BP2889 C'cytochrome, Bordetella pertussis

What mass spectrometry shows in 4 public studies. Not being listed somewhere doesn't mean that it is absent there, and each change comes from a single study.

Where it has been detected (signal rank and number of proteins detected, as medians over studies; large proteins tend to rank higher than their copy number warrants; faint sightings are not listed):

- cultured cells  #300 of 1500 (4 studies, 37 to 980)

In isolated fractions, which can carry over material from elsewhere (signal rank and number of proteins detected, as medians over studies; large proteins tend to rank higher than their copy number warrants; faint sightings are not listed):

- cultured cells, culture medium  #130 of 710 (1 study)

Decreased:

- hfq deletion vs wild type, both in iron-depleted medium — Bordetella pertussis Tohama I cultured in Steiner-Scholte medium — 2.4× (n=4)
- iron-depleted vs iron-replete medium, wild type — Bordetella pertussis Tohama I cultured in Steiner-Scholte medium — 6.7× (n=4)
- iron-depleted vs iron-replete medium, hfq mutant — Bordetella pertussis Tohama I cultured in Steiner-Scholte medium — 15× (n=4)